PBXIP1 – Pre-B-cell leukemia transcription factor-interacting protein 1, Homo sapiens [Q96AQ6] (entries 1 to 241 of 964)

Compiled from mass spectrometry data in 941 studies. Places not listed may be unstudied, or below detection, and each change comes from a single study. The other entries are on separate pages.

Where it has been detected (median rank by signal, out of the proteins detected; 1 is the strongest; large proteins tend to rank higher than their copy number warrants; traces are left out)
- peripheral blood leukocytes	no. 210 of 4100 (1 study)
- differentiated neurons	no. 220 of 3200 (1 study)
- NCI-H929 cells	no. 450 of 8500 (1 study)
- craniopharyngioma	no. 350 of 3600 (1 study)
- CA1 region of hippocampus	no. 440 of 5300 (1 study)
- intrahepatic cholangiocarcinoma cell lines	no. 310 of 2700 (1 study)
- KMS-34 cells	no. 430 of 4700 (1 study)
- mesangial cells	no. 580 of 6800 (1 study)
- proximal tubular epithelial cells	no. 560 of 6400 (1 study)
- iPSC-derived retinal pigment epithelium	no. 620 of 7600 (1 study)
- pancreatic neuroendocrine neoplasm	no. 620 of 7000 (1 study)
- Huh7 cells (Homo sapiens with SARS coronavirus)	no. 600 of 6500 (1 study)
- perirhinal cortex	no. 520 of 4900 (1 study)
- astrocytes (Homo sapiens with Human immunodeficiency virus 1 with Severe acute respiratory syndrome coronavirus 2)	no. 570 of 5600 (1 study)
- occipital artery	no. 500 of 4200 (1 study)
- iPSC-derived astrocytes	no. 630 of 6800 (4 studies, 380 to 1200)
- temporal artery	no. 530 of 4200 (1 study)
- astrocytes (Homo sapiens with Severe acute respiratory syndrome coronavirus 2)	no. 630 of 5600 (1 study)
- cultured adipocytes	no. 650 of 6000 (1 study)
- dermal microvascular endothelial cells	no. 690 of 6700 (2 studies, 490 to 900)
- ileal surface epithelium	no. 280 of 1100 (1 study)
- muscle-tendon tissue	no. 480 of 3000 (1 study)
- AML blasts	no. 690 of 5800 (2 studies, 310 to 1100)
- soleus muscle	no. 650 of 4700 (2 studies, 550 to 740)
- entorhinal cortex	no. 670 of 4800 (1 study)
- RH36 cells	no. 640 of 4300 (1 study)
- MM.1S cells	no. 740 of 5600 (8 studies, middle half 470 to 1500)
- neuroepithelial stem cells	no. 560 of 3200 (1 study)
- ReN-derived astrocytes	no. 480 of 2300 (1 study)
- differentiated neural progenitor cells	no. 770 of 5900 (1 study)
- RD cells (Homo sapiens with Enterovirus A71)	no. 510 of 2600 (1 study)
- Tig120 fibroblasts	no. 600 of 3500 (1 study)
- pancreatic β-like cell spheroids	no. 500 of 2400 (1 study)
- Huh7 cells (Homo sapiens with MERS coronavirus)	no. 870 of 6900 (1 study)
- iPSC-derived astrocytes (Homo sapiens with JC polyomavirus)	no. 940 of 7600 (1 study)
- skeletal muscle fibers	no. 520 of 2200 (7 studies, 350 to 710)
- myotubes	no. 560 of 2500 (3 studies, 530 to 1600)
- retinal pigment epithelium	no. 950 of 7100 (1 study)
- A549-ACE2 cells (Homo sapiens with Severe acute respiratory syndrome-related coronavirus)	no. 880 of 5700 (1 study)
- astrocytes	no. 820 of 4800 (2 studies, 670 to 970)
- iris	no. 630 of 2800 (1 study)
- fibroblasts (Homo sapiens with Human betaherpesvirus 5)	no. 1000 of 6900 (1 study)
- HFFF2 cells	no. 990 of 6700 (1 study)
- hESC-derived organoids	no. 1000 of 7200 (1 study)
- hepatic stellate cells	no. 1000 of 6400 (1 study)
- leukemic stem/progenitor cells	no. 1100 of 7800 (1 study)
- epithelium overlying fibroblastic foci	no. 660 of 2500 (1 study)
- SK-MEL-28 cells	no. 1400 of 11000 (1 study)
- pericytes (Homo sapiens with Severe acute respiratory syndrome coronavirus 2)	no. 1100 of 6500 (1 study)
- medulla oblongata	no. 720 of 2900 (1 study)
- adipocytes	no. 810 of 3700 (2 studies, 680 to 940)
- skeletal muscle	no. 610 of 2100 (17 studies, middle half 550 to 720)
- hippocampus	no. 870 of 4100 (4 studies, 440 to 1700)
- KURAMOCHI cells	no. 990 of 5100 (1 study)
- ovarian carcinoma	no. 930 of 4400 (1 study)
- acute myeloid leukemia cells	no. 920 of 4300 (1 study)
- BeWo b30 cells	no. 900 of 4000 (1 study)
- brainstem	no. 910 of 4000 (1 study)
- HK-2 cells (Homo sapiens with Severe acute respiratory syndrome coronavirus 2)	no. 950 of 4300 (1 study)
- RD cells	no. 1300 of 7700 (2 studies, 1000 to 1500)
- RMG-1 cells	no. 740 of 2500 (1 study)
- pericytes (Homo sapiens with Human immunodeficiency virus 1 with Severe acute respiratory syndrome coronavirus 2)	no. 1200 of 6500 (1 study)
- KYSE-270 cells	no. 1300 of 8300 (1 study)
- A-498 cells	no. 1300 of 7400 (1 study)
- substantia nigra	no. 840 of 3200 (4 studies, 610 to 940)
- DKFZ-BT66 cells	no. 1100 of 5700 (1 study)
- brain	no. 1000 of 4500 (4 studies, 740 to 1400)
- blood outgrowth endothelial cells	no. 1400 of 8300 (1 study)
- BT-549 cells	no. 1300 of 7000 (3 studies, 640 to 1400)
- QH cells	no. 890 of 3500 (1 study)
- gastric tumor tissue	no. 580 of 1500 (1 study)
- metastatic pancreatic ductal adenocarcinoma tumor	no. 1300 of 7000 (1 study)
- germinal vesicle oocytes	no. 1200 of 6000 (1 study)
- SaOS-2 cells	no. 1100 of 5400 (2 studies, 840 to 1400)
- TT cells	no. 1400 of 8100 (1 study)
- kidney tubular epithelial cells	no. 1500 of 9200 (1 study)
- white matter	no. 850 of 3100 (4 studies, 660 to 1400)
- kidney tubules	no. 1100 of 5000 (1 study)
- prefrontal cortex	no. 1400 of 8500 (1 study)
- peripheral blood AML blasts	no. 1200 of 5500 (1 study)
- glioblastoma tumor	no. 880 of 3100 (1 study)
- thoracic aorta	no. 1300 of 6800 (1 study)
- placental villi (Homo sapiens with Zika virus)	no. 900 of 3200 (1 study)
- retina	no. 1000 of 4100 (2 studies, 800 to 1200)
- RERF-LC-KJ cells	no. 910 of 3300 (1 study)
- colon submucosa/wall	no. 870 of 3000 (1 study)
- olfactory bulb	no. 880 of 3000 (2 studies, 840 to 910)
- midbrain organoids	no. 1300 of 6300 (1 study)
- cancer-associated fibroblasts	no. 1300 of 6700 (2 studies, 1300 to 1400)
- oocytes	no. 700 of 1900 (1 study)
- synovial membrane	no. 1300 of 7000 (1 study)
- HFFF-TERT fibroblasts (Homo sapiens with Human betaherpesvirus 5)	no. 1300 of 7000 (2 studies, 1300 to 1400)
- type 2 skeletal muscle fibers	no. 710 of 1900 (1 study)
- tumor	no. 1300 of 6200 (1 study)
- valve interstitial cells	no. 1400 of 7600 (1 study)
- mobilized peripheral blood CD34+ cells	no. 1500 of 8300 (1 study)
- 2-cell embryo	no. 1300 of 6100 (1 study)
- skin tumor	no. 1300 of 6500 (1 study)
- MRC-5 cells	no. 1000 of 3600 (2 studies, 880 to 1100)
- OVCAR-3 cells	no. 1500 of 7300 (3 studies, 880 to 3000)
- peripheral blood leukemia cells	no. 1300 of 5600 (3 studies, 480 to 1400)
- foreskin fibroblasts	no. 1200 of 5100 (2 studies, 1100 to 1300)
- myospheres	no. 860 of 2500 (1 study)
- WM239A cells	no. 1500 of 7200 (1 study)
- dermal lymphatic endothelial cells	no. 1200 of 4600 (1 study)
- pericytes	no. 1400 of 6500 (1 study)
- glioblastoma cells	no. 1100 of 3600 (7 studies, 400 to 3500)
- type 1 skeletal muscle fibers	no. 760 of 1900 (1 study)
- T-ALL cells	no. 1500 of 7500 (1 study)
- synovial fibroblasts	no. 1400 of 6000 (1 study)
- SGBS preadipocytes	no. 900 of 2600 (1 study)
- HD-MB03 cells	no. 1200 of 4300 (2 studies, 590 to 1700)
- ovarian clear cell carcinoma cells	no. 1400 of 6100 (1 study)
- NCI-H838 cells	no. 1000 of 3100 (1 study)
- MRC-5 cells (Homo sapiens with Simian adenovirus Y25 with Severe acute respiratory syndrome coronavirus 2)	no. 1400 of 5900 (1 study)
- jejunal enterocytes	no. 1400 of 6200 (1 study)
- iPSC-derived cardioids	no. 1200 of 4600 (1 study)
- 3D bone model	no. 1100 of 3300 (1 study)
- CD34+ hematopoietic stem/progenitor cells	no. 1500 of 7000 (1 study)
- fibroblasts (Homo sapiens with Murine respirovirus)	no. 1600 of 7300 (1 study)
- granulosa cells	no. 1200 of 4000 (4 studies, 1000 to 1300)
- BT-20 cells	no. 1400 of 6000 (2 studies, 1300 to 1600)
- intestinal organoid monolayers (Homo sapiens with microbial community)	no. 1500 of 6300 (1 study)
- UPMM2 cells	no. 1000 of 3000 (1 study)
- VL-17A cells	no. 1400 of 6100 (1 study)
- high-grade glioma	no. 1100 of 3500 (2 studies, 840 to 1300)
- thyroid gland	no. 1200 of 4000 (3 studies, 210 to 1300)
- CD4+ T cells	no. 1600 of 7700 (3 studies, 1500 to 2100)
- jejunal enteroids	no. 1500 of 6700 (1 study)
- subcutaneous adipose tissue	no. 1200 of 3900 (3 studies, 1200 to 1500)
- jejunal mucosa	no. 1500 of 6400 (1 study)
- iPSC-derived endothelial cells	no. 1600 of 6700 (1 study)
- adrenal gland	no. 1500 of 6300 (3 studies, 950 to 1500)
- ARPE-19 cells	no. 1500 of 6600 (2 studies, 990 to 2100)
- placental villi	no. 1100 of 3200 (1 study)
- brain microvascular endothelial cells	no. 1400 of 5100 (4 studies, 1300 to 3000)
- SK-N-SH cells (Homo sapiens with Severe acute respiratory syndrome coronavirus 2)	no. 1300 of 4600 (1 study)
- breast	no. 1500 of 5900 (1 study)
- patient-derived tumoroids	no. 1600 of 6600 (1 study)
- brainstem organoids	no. 1100 of 3000 (1 study)
- honeycomb cyst airway	no. 1200 of 3500 (1 study)
- NB1 cells	no. 1800 of 8300 (2 studies, 680 to 2900)
- LX-2 cells	no. 1700 of 7300 (2 studies, 1600 to 1800)
- endothelial cells	no. 1300 of 4300 (1 study)
- pancreatic islets	no. 1300 of 4700 (3 studies, 1100 to 2000)
- motor cortex	no. 1100 of 3000 (1 study)
- skin fibroblasts	no. 1300 of 4300 (8 studies, middle half 960 to 1900)
- DAOY cells	no. 1700 of 7000 (1 study)
- CaOV3 cells	no. 1400 of 5000 (1 study)
- skeletal muscle myotubes	no. 1200 of 3400 (2 studies)
- iPSC-derived cardiomyocytes	no. 1600 of 6000 (7 studies, 890 to 3500)
- coronary artery smooth muscle cells	no. 1200 of 3600 (2 studies, 1200 to 1300)
- myoblasts (Homo sapiens with Zika virus)	no. 1200 of 3300 (1 study)
- BJ fibroblasts	no. 1000 of 2500 (1 study)
- N/TERT-1 keratinocytes	no. 1700 of 6900 (1 study)
- right atrium	no. 1500 of 5200 (2 studies, 1300 to 1700)
- H4 cells	no. 1500 of 5100 (1 study)
- intestine	no. 990 of 2400 (2 studies, 850 to 1100)
- pleura	no. 1500 of 5500 (1 study)
- internal thoracic artery endothelial cells	no. 1100 of 3000 (1 study)
- kidney tubulointerstitium	no. 1700 of 6800 (1 study)
- decidua	no. 890 of 1900 (1 study)
- renal proximal tubular epithelial cells	no. 1800 of 7500 (1 study)
- naive pluripotent stem cells	no. 1400 of 4300 (1 study)
- embryoid bodies	no. 1800 of 7200 (1 study)
- brain organoids (Homo sapiens with Oropouche virus)	no. 1500 of 5200 (1 study)
- HCCLM3 cells	no. 1600 of 5800 (1 study)
- memory T cells	no. 1500 of 5500 (1 study)
- premotor cortex	no. 1300 of 3700 (1 study)
- SK-N-SH cells	no. 1200 of 3300 (1 study)
- liver sinusoidal endothelial cells	no. 1700 of 6800 (1 study)
- testis	no. 1300 of 3900 (2 studies, 1200 to 1400)
- Hep3B2.1-7 cells	no. 1700 of 6600 (1 study)
- HSMM-C3 cells	no. 1400 of 4100 (1 study)
- left atrium	no. 1500 of 5300 (1 study)
- bronchoalveolar lavage fluid	no. 1400 of 4600 (1 study)
- GSC456 glioblastoma stem cells	no. 1800 of 7000 (1 study)
- temporal cortex	no. 1500 of 4800 (2 studies)
- JJN-3 cells	no. 2000 of 8400 (1 study)
- ovarian tumor	no. 1900 of 7300 (3 studies, 1200 to 3600)
- placenta barrier model	no. 1800 of 7000 (1 study)
- lung endothelial cells	no. 2000 of 8500 (1 study)
- HFFF2 cells (Homo sapiens with Human betaherpesvirus 5)	no. 1800 of 6800 (1 study)
- diffuse intrinsic pontine glioma cells	no. 1300 of 3300 (1 study)
- Calu-3 cells (Homo sapiens with Severe acute respiratory syndrome coronavirus 2)	no. 1900 of 7400 (3 studies, 1500 to 2700)
- HBLAK cells	no. 1100 of 2400 (1 study)
- dentate gyrus	no. 1500 of 4900 (1 study)
- low-grade serous ovarian cancer cells	no. 1300 of 3400 (1 study)
- bile duct	no. 1500 of 4600 (1 study)
- EA.hy926 cells	no. 2000 of 7900 (2 studies, 1200 to 2700)
- liver endothelial cells	no. 2000 of 8400 (1 study)
- HCA2 fibroblasts	no. 980 of 2000 (1 study)
- OV231 cells	no. 1900 of 7200 (1 study)
- K029A cells	no. 1800 of 6600 (1 study)
- myoblasts	no. 1300 of 3400 (1 study)
- interventricular septum	no. 1700 of 5400 (1 study)
- Huh7 cells	no. 1900 of 7300 (10 studies, middle half 1100 to 2000)
- RPMI-8226 cells	no. 1800 of 6200 (2 studies, 1400 to 2200)
- H441 cells	no. 2000 of 7600 (3 studies, 1300 to 2700)
- trophoblast stem cells	no. 1500 of 4400 (1 study)
- olfactory neuroepithelial cells	no. 1200 of 2900 (1 study)
- Calu-3 cells	no. 2000 of 7400 (2 studies, 1800 to 2100)
- TIG-3 cells	no. 1900 of 6700 (1 study)
- kidney endothelial cells	no. 2100 of 8500 (1 study)
- OE33 cells	no. 1500 of 4600 (2 studies, 570 to 2500)
- CD8+ T cell clones	no. 1200 of 2800 (1 study)
- cerebral cortex	no. 1700 of 5500 (5 studies, 1500 to 1900)
- cardiac fibroblasts	no. 1400 of 3900 (1 study)
- HFF-1 cells (Homo sapiens with Human betaherpesvirus 5)	no. 1600 of 5100 (1 study)
- HFFF-TERT fibroblasts (Homo sapiens with human cytomegalovirus)	no. 1800 of 5800 (1 study)
- renal proximal tubular epithelial cells (Homo sapiens with BK polyomavirus)	no. 2000 of 7500 (1 study)
- CD4+CCR6+ T cells	no. 1700 of 5000 (1 study)
- 1321N1 cells	no. 2500 of 11000 (1 study)
- MEL202 R625G-DEG cells	no. 2100 of 7900 (1 study)
- small airway	no. 1200 of 2600 (1 study)
- parietal cortex	no. 1400 of 3700 (1 study)
- Ishikawa cells	no. 2000 of 6800 (1 study)
- cholangiocytes	no. 2100 of 7500 (1 study)
- HFF-1 cells	no. 1600 of 4700 (4 studies, 1300 to 2400)
- cardiac endothelial cells	no. 2200 of 8400 (1 study)
- LP-1 cells	no. 2200 of 8100 (1 study)
- induced hepatocytes	no. 1800 of 5900 (1 study)
- AML cells	no. 1900 of 6000 (3 studies, 1200 to 3600)
- LS174T cells	no. 1900 of 6000 (1 study)
- iPSC-derived neural cells	no. 2200 of 8300 (1 study)
- trigeminal ganglion	no. 1200 of 2300 (1 study)
- bone marrow plasma cells	no. 1700 of 4900 (2 studies, 1500 to 1900)
- induced neurons	no. 2100 of 7600 (3 studies, 1800 to 3000)
- TEX cells	no. 2000 of 6800 (1 study)
- coronary artery endothelial cells	no. 1500 of 3900 (4 studies, 950 to 2000)
- dermal fibroblasts	no. 1800 of 5300 (10 studies, middle half 1600 to 2000)
- pancreatic duct-like organoids	no. 1800 of 5200 (2 studies, 1700 to 1900)
- UPMM3 cells	no. 1400 of 3200 (1 study)
- cardiac microtissue	no. 1400 of 3300 (1 study)
- exocrine pancreas parenchyma	no. 1900 of 5900 (1 study)
- infrarenal aorta	no. 1200 of 2300 (1 study)
- stem cell-derived islets	no. 1700 of 4700 (1 study)
- lung tumor	no. 1700 of 4700 (5 studies, 1400 to 2900)
- KGN cells	no. 1700 of 4600 (2 studies, 1600 to 1700)
- occipital cortex	no. 1600 of 3800 (1 study)
- anterior lens capsule	no. 1900 of 5500 (1 study)